Title: F2D827 – Predicted protein in Hordeum vulgare

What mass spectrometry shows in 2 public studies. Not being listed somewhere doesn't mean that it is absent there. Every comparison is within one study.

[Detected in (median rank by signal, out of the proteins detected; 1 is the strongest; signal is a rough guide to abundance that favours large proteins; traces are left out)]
shoot  #370 of 1800 (1 study)
root  #720 of 1900 (1 study)
root tip  #1600 of 3900 (1 study)

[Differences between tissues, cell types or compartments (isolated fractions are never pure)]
shoot vs root, untreated — Hordeum vulgare — 2.7× higher (n=3)